Mesocricetus auratus Rcn2 Reticulocalbin-2 [A0A1U7QAI8]

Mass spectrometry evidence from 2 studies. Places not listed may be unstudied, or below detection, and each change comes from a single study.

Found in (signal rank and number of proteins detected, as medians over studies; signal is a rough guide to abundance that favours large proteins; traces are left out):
- BHK-21 cells  rank 760 of 7000 (1 study)
- inferior colliculus  rank 1600 of 5000 (1 study)

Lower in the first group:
- 4 °C cold exposure vs 37 °C — hamster BHK-21 fibroblast cells — 1.4x (n=4)